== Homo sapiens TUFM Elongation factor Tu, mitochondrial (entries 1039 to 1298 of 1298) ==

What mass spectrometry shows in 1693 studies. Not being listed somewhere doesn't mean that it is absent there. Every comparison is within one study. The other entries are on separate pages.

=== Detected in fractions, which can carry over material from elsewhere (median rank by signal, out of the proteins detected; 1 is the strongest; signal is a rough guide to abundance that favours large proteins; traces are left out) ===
* brain microvessels, microvessels	#160 of 1600 (1 study)
* parietal cortex, extracellular matrix	#100 of 590 (1 study)
* cerebral cortex, synaptosomes	#120 of 840 (1 study)
* frontal cortex, sarkosyl-insoluble fraction	#160 of 1400 (2 studies, 120 to 200)
* frontal cortex, extracellular matrix	#130 of 900 (1 study)
* prefrontal cortex, extracellular matrix	#82 of 350 (1 study)
* HT-1197 cells, amyloid fraction	#170 of 1500 (1 study)
* brain microvascular endothelial cells, extracellular vesicles	#210 of 2200 (2 studies, 110 to 310)
* middle frontal gyrus, membranes	#190 of 1700 (1 study)
* Huh7 cells, cytoplasm	#350 of 5700 (1 study)
* kidney tubulointerstitium, cellular fraction	#210 of 2000 (1 study)
* iPSC-derived cardiac fibroblast matrix, decellularized extracellular matrix	#380 of 5700 (1 study)
* fetal cortex cerebroids, insoluble extracellular matrix fraction	#250 of 2500 (1 study)
* appendix, lysosome-enriched fraction	#230 of 2100 (1 study)
* glomerulus, cellular fraction	#240 of 2300 (1 study)
* naive pluripotent stem cells, chromatin	#380 of 5600 (1 study)
* HUVEC, extracellular matrix deposit	#210 of 1700 (1 study)
* LNCaP cells, extracellular vesicles	#320 of 3800 (1 study)
* liver, microsomes	#320 of 3800 (1 study)
* Ewing sarcoma xenograft tumors, plasma membrane (Homo sapiens with Mus musculus)	#230 of 1800 (1 study)
* skin, cellular extract	#200 of 1500 (1 study)
* placenta, extracellular matrix	#180 of 1100 (1 study)
* neuroblastoma xenograft, plasma membrane	#350 of 4300 (1 study)
* virions (Human betaherpesvirus 5 with Homo sapiens)	#260 of 2300 (2 studies, 240 to 270)
* hippocampus, extracellular matrix	#120 of 500 (1 study)
* lung fibroblasts, extracellular matrix	#160 of 850 (1 study)
* SiHa cells, cytoplasm	#250 of 2200 (1 study)
* SK-BR-3 cells, membranes	#270 of 2500 (1 study)
* BLaER1 cells, chromatin	#380 of 4800 (1 study)
* brain tumor, extracellular matrix	#100 of 340 (1 study)
* IMR-90 cells, lysosomes	#200 of 1300 (1 study)
* virions (Zaire ebolavirus with Homo sapiens)	#320 of 3300 (1 study)
* pancreatic cancer cell lines, cell surface	#330 of 3600 (1 study)
* skin, amyloid fibril extract	#250 of 1900 (1 study)
* NCI-H358 cells in decellularized lung scaffold, extracellular matrix extract (Homo sapiens with Rattus norvegicus)	#320 of 3000 (1 study)
* PC-3 cells, extracellular vesicles	#360 of 3600 (1 study)
* HF-TERT fibroblasts, cell surface (Homo sapiens with human cytomegalovirus)	#250 of 1700 (1 study)
* Caco-2 cells, culture medium	#270 of 2000 (1 study)
* pancreatic cancer stem cells, culture medium	#230 of 1400 (1 study)
* 16HBE14o- cells, microvesicles (Homo sapiens with Mycobacteroides abscessus)	#410 of 4500 (1 study)
* MCF-7 cells, extracellular vesicles	#300 of 2400 (2 studies, 130 to 470)
* pancreatic cancer cells, culture medium	#230 of 1300 (1 study)
* MDA-MB-231 cells, nucleus	#430 of 4600 (1 study)
* retina, lysis buffer extract	#430 of 4400 (1 study)
* BJAB cells, cell surface	#200 of 940 (1 study)
* A549 cells, late endosomes (Homo sapiens with Influenza A virus)	#580 of 7200 (1 study)
* KM12L4a cells, culture medium	#360 of 2700 (1 study)
* blood plasma, extracellular vesicles	#360 of 2700 (2 studies, 240 to 480)
* HEK293T cells, microsomes	#560 of 6400 (1 study)
* blood plasma, depleted of abundant proteins	#420 of 3500 (2 studies, 300 to 540)
* THP-1 cells, culture medium	#320 of 2000 (1 study)
* HIPEC cells, extracellular vesicles	#350 of 2200 (1 study)
* KBM-7 cells, chromatin	#430 of 3200 (1 study)
* HBEC34-KT cells, culture medium	#540 of 5000 (1 study)
* RT4 cells, amyloid fraction	#280 of 1300 (1 study)
* bronchial epithelial cells, mucus	#490 of 4000 (1 study)
* KU812 cells, RNA-binding proteome	#300 of 1400 (1 study)
* pancreatic cancer cell lines, nucleus	#420 of 2800 (1 study)
* HL-60 cells, SMA-resistant membranes	#300 of 1400 (1 study)
* SU-DHL-5 cells, chromatin	#480 of 3400 (1 study)
* SK-N-BE(2)-C cells, plasma membrane	#580 of 4900 (1 study)
* NBL-S cells, plasma membrane	#590 of 4800 (1 study)
* bone marrow, extracellular vesicles	#270 of 950 (1 study)
* MDA-MB-231 cells, extracellular vesicles	#380 of 1900 (2 studies, 310 to 450)
* P493-6 cells, membranes	#460 of 2700 (1 study)
* A549 cells, early endosomes (Homo sapiens with Influenza A virus)	#770 of 7400 (1 study)
* retina, RIPA buffer extract	#620 of 4600 (1 study)
* rhabdomyosarcoma cells, membranes	#610 of 4500 (1 study)
* BEAS-2B cells, nucleus	#560 of 3600 (1 study)
* RPE-1 cells, cell-derived extracellular matrix	#330 of 1200 (1 study)
* lung, soluble fraction	#450 of 2300 (1 study)
* HL-60 cells, nucleus	#410 of 1900 (1 study)
* BJ fibroblasts, protein aggregates	#370 of 1500 (1 study)
* Jurkat cells, extracellular vesicles	#640 of 4600 (1 study)
* lung adenocarcinoma cell lines, membranes	#460 of 2200 (1 study)
* SH-SY5Y cells, extracellular neuromelanin-like granules	#440 of 1900 (1 study)
* HEK293T cells, gel filtration complex fractions	#400 of 1500 (1 study)
* SH-SY5Y cells, plasma membrane	#700 of 4600 (1 study)
* IMR-90 cells, soluble fraction	#920 of 7100 (1 study)
* PLB-985 cells, extracellular vesicles (Homo sapiens with Aspergillus fumigatus)	#440 of 1500 (1 study)
* PNT2 cells, membranes	#640 of 3000 (1 study)
* RPE1 cells, chromatin	#800 of 4600 (1 study)
* NGP cells, plasma membrane	#880 of 5500 (1 study)
* Kelly cells, plasma membrane	#700 of 3400 (1 study)
* trophectoderm stem cells, extracellular vesicles	#580 of 2300 (1 study)
* HIPEC cells, extracellular vesicles (Homo sapiens with Human betaherpesvirus 5)	#590 of 2300 (1 study)
* nasal epithelial cells, mucus	#780 of 4000 (1 study)
* NB-EBC1 cells, plasma membrane	#880 of 5000 (1 study)
* NLF cells, plasma membrane	#840 of 4300 (1 study)
* MEG-01 cells, secretome	#630 of 2300 (1 study)
* fibroblasts, cytosol	#1100 of 6100 (1 study)
* fibroblasts, cytosol (Homo sapiens with Murine respirovirus)	#1100 of 5900 (1 study)
* iPSC-derived astrocytes, extracellular vesicles (Homo sapiens with JC polyomavirus)	#890 of 3600 (1 study)
* MDA-MB-231 cells, cytosol	#990 of 4200 (1 study)
* amniotic fluid, extracellular vesicles	#890 of 3400 (1 study)
* pancreatic cancer cell lines, culture medium	#1000 of 4100 (1 study)
* IMR-5 cells, plasma membrane	#1000 of 4500 (1 study)
* lung cancer cell lines, culture medium	#1000 of 4100 (1 study)
* cancer-associated fibroblasts, culture medium	#1100 of 4100 (1 study)
* vascular smooth muscle cells, extracellular vesicles	#1100 of 3900 (1 study)
* hippocampus, RIPA buffer extract	#1200 of 4200 (1 study)
* foreskin fibroblasts, nucleus	#1300 of 4500 (1 study)

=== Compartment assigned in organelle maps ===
* mitochondrion	U2OS cells, NCI-H1975 cells, NCI-H2009 cells, Flp-In 293 cells, MRC-5 cells, fibroblasts, HFFF2 cells, liver, HEK293 cells, SGBS adipocytes, THP-1 cells, iNeurons, iPSC-CMs, CFBE41o- cells, A549 cells

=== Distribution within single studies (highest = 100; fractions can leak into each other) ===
* SK-BR-3 cells 100, LCC2 cells 69, HCC1187 cells 65, MCF7 cells 65, down to HCC1569 cells 56
* hepatocytes 100, Kupffer cells 64, hepatic stellate cells 25, liver sinusoidal endothelial cells 25
* BV-173 cells cell surface 100, RS4;11 cells cell surface 96, SEM cells cell surface 86, TOM-1 cells cell surface 86, down to REH cells cell surface 47
* HL-60 cells 100, ME-1 cells 63, PLB-985 cells 55, OCI-AML5 cells 49, down to UT-7 cells 32
* A375 cells 100, SK-MEL-3 cells 83, SK-MEL-1 cells 66, G-361 cells 55, down to SH-4 cells 47
* SU.86.86 cells 100, TT cells 97, KYSE-270 cells 93, COR-L24 cells 22
* Caco-2 cells membranes 100, SK-BR-3 cells membranes 57, PNT2 cells membranes 26
* NUGC cells 100, MKN cells 66, HFE cells 36
* fractions of trophectoderm stem cells: nanovesicles 100, whole 59, extracellular vesicles 24
* SK-N-AS cells 100, CAL-33 cells 95, HEK293T cells 59, Jurkat cells 47
* HepG2 cells 100, Hep3B cells 67, HLE cells 53, PH5CH hepatocytes 48, down to HuH-6 cells 26
* SK-MEL-2 cells 100, K562 cells 99, MCF7 cells 66, NCI-H2030 cells 64, down to Jurkat cells 33
* AsPC-1 cells 100, MIA PaCa-2 cells 57, Panc 10.05 cells 40, PANC-1 cells 31, down to HPAC cells 25
* HepG2 cells 100, Hep3B cells 67, PH5CM-LTb1 cells 66, PH5CH-LTm cells 61, down to Huh-6 cells 26
* astrocytes membranes 100, GIN28 cells membranes 57, GIN8 cells membranes 49, GIN31 cells membranes 44
* KURAMOCHI cells 100, CaOV3 cells 89, OVSAHO cells 80, A2780 cells 62, down to ES-2 cells 40
* bone marrow reticulocytes 100
* gastric tumor tissue 100, gastric tumor tissue immune cells 65, gastric tumor stroma 43
* fractions of neural stem cells: cytosol 100, whole 91, nucleus 20
* MCF10A cells 100, BT-549 cells 59, MDA-MB-231 cells 30
* fractions of HEK293T cells: whole 100, REEP5-positive ER membrane vesicles 35, microsomes 27
* fractions of HEK293T cells: whole 100, SEC61b-positive ER membrane vesicles 52, microsomes 36
* fractions of MDA-MB-231 cells: motile vesicles 100, blebbisomes 38, large extracellular vesicles 15, small extracellular vesicles 6

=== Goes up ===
* human 1BR3-hTERT immortalized fibroblasts | 6 Gy irradiation (48 h) vs untreated, in PBRM1 knockout cells | 1.3-fold (n=2)
* human A549 cells | PR8 wild-type influenza A virus infection vs mock | 1.5-fold (n=6)
* human A549 cells | PR8 virus with NS1 F103/M106 infection vs mock | 1.5-fold (n=6)
* human bone marrow-derived mesenchymal stromal cells expanded in culture | adipogenic differentiation (14 days) vs undifferentiated | 2.2-fold (n=5)
* colorectal cancer patient-derived organoid cells expanded in culture | interferon gamma (600 ng/ml, 48 h) vs DMSO vehicle control | 1.4-fold (n=3)
* 10-week cortical organoids differentiated from human induced pluripotent stem cells vs human induced pluripotent stem cells (UCLiOO017-A-1 line) | cortical organoids (IDMA medium) vs undifferentiated iPSCs | 2.3-fold (n=3)
* 10-week cortical organoids differentiated from human induced pluripotent stem cells vs human induced pluripotent stem cells (UCLiOO017-A-1 line) | cortical organoids (BrainPhys medium) vs undifferentiated iPSCs | 2.4-fold (n=3)
* cultured human cells | STM METTL3 inhibitor vs DMSO | 1.4-fold (n=4)
* human neocortex-derived neuroepithelial stem cell cultures | 30 days of differentiation vs undifferentiated stem cells | 2-fold (n=3)
* human neocortex-derived neuroepithelial stem cell cultures | 60 days of differentiation vs undifferentiated stem cells | 2.4-fold (n=3)
* human neocortex-derived neuroepithelial stem cell cultures | 90 days of differentiation vs undifferentiated stem cells | 1.9-fold (n=3)
* human neocortex-derived neuroepithelial stem cell cultures | 120 days of differentiation vs undifferentiated stem cells | 2.5-fold (n=2)
* adipocytes differentiated in culture from stromal vascular fraction cells of human subcutaneous adipose tissue | rosiglitazone vs solvent control | 3.2-fold (n=7)
* cytosolic fraction of human HEK293 cells | MG132 vs untreated, in Tim8b knockout | 1.6-fold (n=3)
* human HMC3 microglial cells | narciclasine (24 h) vs DMSO | 1.7-fold (n=3)
* human HMC3 microglial cells | Torin2 (24 h) vs DMSO | 1.7-fold (n=3)
* human imBMEP-A immortalized bone marrow erythroid progenitor cells | day 7 vs day 0 of differentiation | 1.6-fold (n=8)
* proliferative early-passage human IMR90 lung fibroblasts | Inflachromene (5 days) vs untreated | 1.6-fold (n=3)
* human hiPSC-derived Ngn2-induced neurons vs human hiPSCs | Ngn2-induced neurons (18 days) vs hiPSCs | 1.9-fold (n=2)
* human iPSC-derived NGN2-induced glial-free excitatory neurons (igNeurons) differentiated from iPSCs | day 40 neurons vs undifferentiated iPSCs | 2.3-fold (n=3)
* infrarenal abdominal aorta tissue from human adults | aneurysm tissue without thrombus vs control aorta | 2.1-fold (n=5)
* small extracellular vesicles from the supernatant of human iPSC-derived astrocytes | TNFα and IL-1β stimulation (14 days) vs unstimulated | 1.9-fold (n=5)
* human iPSC-derived cardiomyocytes | day 60 vs day 5 of maturation, wild type | 4.8-fold (n=3)
* human NGN3-inducible iPSC-derived neurons (NGN3m line) differentiated in culture | day 5 vs day 0 of doxycycline-induced NGN3 differentiation | 2-fold (n=3)
* human NGN3-inducible iPSC-derived neurons (NGN3m line) differentiated in culture | day 5 vs day 3 of doxycycline-induced NGN3 differentiation | 1.9-fold (n=3)
* human Ff-I01 iPSCs differentiated into hepatocyte-like cells in 2D culture | day 13 of differentiation vs day 0 iPSCs | 1.3-fold (n=3)
* human Ff-I01 iPSCs differentiated into hepatocyte-like cells in 2D culture | day 17 of differentiation vs day 0 iPSCs | 2.5-fold (n=2)
* human Ff-I01 iPSCs differentiated into hepatocyte-like cells in 2D culture | day 21 of differentiation vs day 0 iPSCs | 1.7-fold (n=3)
* immortalized human KM155C25 skeletal muscle satellite cells | differentiation day 1 (24 h) vs proliferating myoblasts (day -1) | 1.3-fold (n=3)
* immortalized human KM155C25 skeletal muscle satellite cells | differentiation day 2 (48 h) vs proliferating myoblasts (day -1) | 1.3-fold (n=3)
* immortalized human KM155C25 skeletal muscle satellite cells | differentiation day 3 (72 h) vs proliferating myoblasts (day -1) | 1.4-fold (n=3)
* immortalized human KM155C25 skeletal muscle satellite cells | differentiation day 4 (96 h) vs proliferating myoblasts (day -1) | 1.5-fold (n=3)
* left ventricular myocardium of human hearts | HFrEF without right ventricular dysfunction vs non-failing donor hearts | 2.3-fold (n=10)
* left ventricular myocardium of human hearts | HFrEF with right ventricular dysfunction vs non-failing donor hearts | 2.9-fold (n=10)
* human LM3 hepatocellular carcinoma cells | MALAT1 knockdown vs negative control | 1.5-fold (n=3)
* human LNCaP prostate cancer cells grown in 2D culture | apalutamide-resistant vs parental | 1.7-fold (n=3)
* airway cells laser-microdissected from human lung tissue sections | fibrotic uninvolved airways vs non-fibrotic control airways | 1.6-fold (n=6)
* airway cells laser-microdissected from human lung tissue sections | fibrotic honeycomb airways vs non-fibrotic control airways | 1.5-fold (n=6)
* human MCF-7 breast cancer cells FACS-sorted from 3D spheroids | co-culture with neural progenitor cells vs spheroids alone | 1.4-fold (n=4)
* human MDA-MB-231 breast cancer cells | palbociclib (7 days) vs DMSO, serum-free medium for the last 24 h | 1.3-fold (n=3)
* pancreatic cells differentiated in vitro from human embryonic stem cell line HUES8 | day 59 duct-like organoids vs day 13 pancreatic progenitors | 1.7-fold (n=3)
* human PaTu-8902 pancreatic cancer cells | 500 nM brequinar (7 days) vs DMSO | 1.3-fold (n=3)
* human PaTu-8902 pancreatic cancer cells | 5 uM brequinar (7 days) vs DMSO | 1.3-fold (n=3)
* prostate tissue from men after radical prostatectomy | prostate cancer (all five grades pooled) vs benign prostatic hyperplasia | 1.6-fold (n=5)
* human ReNcell neural stem cells differentiated into neurons | day 18 vs day 0 of neuronal induction, 2D culture | 1.6-fold (n=2)
* human ReNcell neural stem cells differentiated into neurons | day 8 vs day 0 of neuronal induction, 3D culture | 1.4-fold (n=2)
* human ReNcell neural stem cells differentiated into neurons | day 18 vs day 0 of neuronal induction, 3D culture | 1.5-fold (n=2)
* right ventricular myocardium of human hearts | HFrEF without right ventricular dysfunction vs non-failing donor hearts | 1.7-fold (n=10)
* right ventricular myocardium of human hearts | HFrEF with right ventricular dysfunction vs non-failing donor hearts | 1.8-fold (n=10)
* human SH-SY5Y neuroblastoma cells | differentiation for 10 days vs undifferentiated, wild type | 1.7-fold (n=3)
* vastus lateralis skeletal muscle of adult women | long-term endurance training vs untrained, in women | 1.3-fold (n=8)
* human SW620 colorectal cancer cells | oxaliplatin vs untreated, both with scramble siRNA | 2-fold (n=3)
* human SW620 colorectal cancer cells | oxaliplatin vs untreated, both with OGT knockdown | 1.7-fold (n=3)
* PMA-differentiated human THP-1 macrophages | MVA infection (12 h) vs mock-infected (12 h) | 1.4-fold (n=2)
* PMA-differentiated human THP-1 macrophages | MVA infection with cytosine arabinoside (12 h) vs mock-infected (12 h) | 1.3-fold (n=2)
* PMA-differentiated human THP-1 macrophages vs human THP-1 cells | PMA-differentiated M0 macrophages vs undifferentiated THP-1 monocytes | 1.6-fold (n=3)
* human WERI-RB1 retinoblastoma cells | etoposide-resistant WERI-ETOR vs parental WERI-RB1 | 2-fold (n=5)

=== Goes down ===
* human 22Rv1 prostate cancer cells | PeS-9 (4 µM, 48 h) vs DMSO vehicle | 1.8-fold (n=3)
* differentiated polarized monolayers of human ARPE-19 cells | LPS (24 h) vs untreated | 1.3-fold (n=3)
* primary B cells isolated from human peripheral blood and cultured | EBV infection (14 days) vs uninfected | 1.4-fold (n=3)
* primary B cells isolated from human peripheral blood and cultured | EBV infection (28 days) vs uninfected | 1.4-fold (n=3)
* brain tissue from human donors | c9+FTLD-TDP vs healthy control | 2.9-fold (n=10)
* extracellular vesicles released by primary human brain microvascular endothelial cells grown in culture | 50 µM morphine (24 h) vs untreated | 2.2-fold (n=3)
* extracellular vesicles released by primary human brain microvascular endothelial cells grown in culture | 100 µM morphine (24 h) vs untreated | 1.7-fold (n=3)
* human BT-549 breast cancer cells vs human MCF-10A breast epithelial cells | BT-549 triple-negative breast cancer cells vs non-tumorigenic MCF-10A cells | 1.7-fold (n=9)
* cultured human cancer cells | IMT1 (96 h) vs untreated | 1.4-fold (n=5)
* human cerebral organoids derived from stem cells | day 43 vs day 0 of differentiation | 1.4-fold (n=4)
* human cerebral organoids derived from stem cells | day 70 vs day 0 of differentiation | 1.4-fold (n=4)
* human cerebral organoids derived from stem cells | day 120 vs day 0 of differentiation | 1.4-fold (n=4)
* human DU145 prostate cancer cells | GC7 vs untreated | 11-fold (n=3)
* embryoid bodies differentiated from human hi12 iPSCs vs human hi12 induced pluripotent stem cells | embryoid bodies vs iPSCs | 1.3-fold (n=3)
* primary normal human epidermal keratinocytes (NHEK) expanded in culture | UVA irradiation (7 days) vs unirradiated | 2-fold (n=3)
* frontal cortex tissue homogenates from human donors | cerebral amyloid angiopathy vs non-demented controls (Braak 0-3) | 1.5-fold (n=5)
* mitochondria isolated from human HEK293 cells | GTPBP8 knockout vs wild type | 1.7-fold (n=3)
* human HEK293 cells | COX6B1 knockout vs wild type | 2-fold (n=3)
* human HEK293 cells | ATP5F1B knockout vs wild type | 1.8-fold (n=3)
* secretome (conditioned medium) of human Huh-7 cells | 5 uM alpha-amanitin (24 h) vs DMSO control | 1.7-fold (n=2)
* human Ff-I01 iPSCs differentiated into hepatocyte-like cells in 2D culture | day 4 of differentiation vs day 0 iPSCs | 1.5-fold (n=2)
* lysosomes isolated by Lyso-IP from human K562 CRISPRi cells (total lysosomal extract) | MYLIP knockdown vs non-targeting control | 1.4-fold (n=3)
* formalin-fixed paraffin-embedded kidney explant tissue from humans | diabetic kidney disease vs non-diseased kidney | 1.8-fold (n=5)
* liver tissue of hepatocellular carcinoma patients | hepatocellular carcinoma tumor vs matched adjacent non-tumor tissue | 3-fold (n=8)
* human MDA-MB-231 triple-negative breast cancer cells | TR-57 (150 nM, 48 h) vs DMSO vehicle | 32-fold (n=11)
* human MDA-MB-231 breast cancer cells vs human MCF-10A breast epithelial cells | MDA-MB-231 triple-negative breast cancer cells vs non-tumorigenic MCF-10A cells | 3.3-fold (n=9)
* WHO grade I meningioma tumour tissue from patients | formalin-fixed paraffin-embedded vs fresh frozen preservation | 2.2-fold (n=8)
* extracellular vesicles secreted by human MOLM-14 acute myeloid leukemia cells | 100 nM crenolanib vs DMSO control | 1.7-fold (n=3)
* extracellular vesicles secreted by human MOLM-14 acute myeloid leukemia cells | 10 nM crenolanib plus 50 nM HPI-1 vs DMSO control | 1.5-fold (n=3)
* formalin-fixed paraffin-embedded pancreas tissue from people | pancreatoblastoma vs normal | 1.7-fold (n=9)
* human PC3 prostate cancer cells vs human RWPE-1 benign prostate epithelial cells | PC3 prostate cancer cells vs benign RWPE-1 cells, both in MEM | 1.8-fold (n=3)
* human RPE1 cells arrested in G1 with palbociclib | palbociclib alone (enlarged) vs palbociclib plus Torin1 for 6 days | 1.4-fold (n=3)
* sonicate fluid from arthroplasty components removed at revision surgery from people | periprosthetic joint infection vs non-infectious arthroplasty failure | 1.8-fold (n=24)
* postoperative abdominal drain fluid from patients after pancreatic surgery | postoperative leakage vs no leakage, day 1 after surgery | 1.9-fold (n=14)
* culture supernatant of human THP-1 cells | TNF plus cycloheximide (24 h) vs before treatment | 8.8-fold (n=4)

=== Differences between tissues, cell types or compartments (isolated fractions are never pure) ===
* Homo sapiens A549 cells | late vs early endosomes, infected without amphotericin B | 1.6-fold higher (n=3)
* extracellular vesicles isolated by density gradient from postmortem brain tissue of individuals with Alzheimer's disease | density fraction 7 (mitochondria-enriched EVs) vs fraction 4 (endo-lysosomal-enriched EVs) | 10-fold higher (n=8)
* extracellular vesicles isolated by density gradient from postmortem brain tissue of individuals with Alzheimer's disease | density fraction 8 vs fraction 1 | 14-fold higher (n=5)
* Homo sapiens culture medium | CAF secretome vs colorectal cancer cell secretome | 1.4-fold higher (n=9)
* Homo sapiens CD4+ T cells | membrane/organelle fraction vs cytosol, resting cells | 4.1-fold higher (n=3)
* Homo sapiens | artery vs adjacent parenchyma, non-demented control | 1.6-fold lower (n=4)
* cortical brain tissue of healthy adult humans | isolated cerebral vessels vs bulk cortical tissue | 2.9-fold higher (n=4)
* Homo sapiens cultured cells | nucleus vs cytoplasm in mock-infected cells | 5.2-fold lower (n=4)
* Homo sapiens | cultured fibroblasts vs cultured keratinocytes | 3.9-fold lower (n=5)
* Homo sapiens | fibroblastic focus vs adjacent alveoli | 1.8-fold lower (n=6)
* Homo sapiens | fibroblasts vs iPSCs | 1.4-fold lower (n=3)
* Homo sapiens foreskin fibroblasts | nuclear vs cytoplasmic fraction, mock-infected | 6.2-fold lower (n=3)
* Homo sapiens | tumor cell regions vs cancer-associated fibroblast regions | 2.3-fold higher (n=3)
* Homo sapiens HEK293F cells | nuclear fraction vs cytoplasmic fraction | 14-fold lower (n=4)
* human HEK293T cells expressing cleavable epitope-tagged REEP5 | microsomes vs cell lysate | 3.6-fold lower (n=3)
* human HEK293T cells expressing cleavable epitope-tagged SEC61b | microsomes vs cell lysate | 2.8-fold lower (n=3)
* Homo sapiens | hepatic stellate cells vs hepatocytes | 3.2-fold lower (n=3)
* Homo sapiens | HepG2 cells vs PH5CH hepatocytes | 2.1-fold higher (n=3)
* Homo sapiens | HT-29 cells vs iPSCs | 1.4-fold higher (n=3)
* extracellular vesicles from conditioned medium of human Jurkat cells | 30,000 g pellet vs 10,000 g pellet | 2.8-fold lower (n=3)
* extracellular vesicles from conditioned medium of human Jurkat cells | 100,000 g pellet vs 10,000 g pellet | 5.2-fold lower (n=3)
* Homo sapiens | KURAMOCHI vs NIHOVCAR3 cells | 2.4-fold higher (n=6)
* Homo sapiens | liver sinusoidal endothelial cells vs hepatocytes | 3.8-fold lower (n=3)
* Homo sapiens | low-density vs normal-density neutrophils, both after surgery | 2.1-fold higher (n=4)
* laser-microdissected formalin-fixed paraffin-embedded lung sections from people with idiopathic pulmonary fibrosis | blood vessels vs alveoli | 2-fold lower (n=3)
* extracellular vesicles from human MDA-MB-231 breast cancer cells | MoVes vs small EVs | 17-fold higher (n=3)
* human neural stem cells | nucleus vs whole cell input | 4.3-fold lower (n=4)
* human neural stem cells | nucleus vs cytosol | 4.6-fold lower (n=4)
* Homo sapiens | hSYN1::dTomato+ neurons vs SOX2::EGFP+ progenitors at day 60 | 1.3-fold higher (n=3)
* Homo sapiens | hSYN1::dTomato+ neurons vs SOX2::EGFP+ progenitors at day 90 | 1.4-fold higher (n=3)
* Homo sapiens | stroma vs tumor epithelium | 2.3-fold lower (n=15)
* Homo sapiens | RKO cells vs iPSCs | 1.7-fold higher (n=3)
* Homo sapiens | tumor cell compartment vs stroma compartment, primary tumor | 2.4-fold higher (n=12)
* Homo sapiens | subacromial bursa vs supraspinatus tendon | 2.1-fold higher (n=7)
* human SW480 colorectal cancer cells | small extracellular vesicles vs cell lysate | quantified only in SW480 lysate (n=3)
* human SW480 colorectal cancer cells | small membrane-bound remnants vs cell lysate | 5.1-fold lower (n=3)
* human SW620 colorectal cancer cells | large extracellular vesicles vs cell lysate | 8.5-fold lower (n=3)
* human SW620 colorectal cancer cells | small membrane-bound remnants vs cell lysate | 2.1-fold lower (n=3)
* Homo sapiens trophectoderm stem cells | extracellular vesicles vs whole cell lysate | 2.3-fold lower (n=6)
* laser-microdissected formalin-fixed post-mortem human brain tissue | white matter vs cortex in control brain | 1.6-fold lower (n=3)

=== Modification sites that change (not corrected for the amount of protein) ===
* S270 phosphorylation (P49411): human DLD-1 cells | 10% serum (10 min) vs untreated | 4.1-fold lower (n=4)
* S270 phosphorylation (P49411): human MIA PaCa-2 cells | 10% serum (10 min) vs untreated | 17-fold lower (n=4)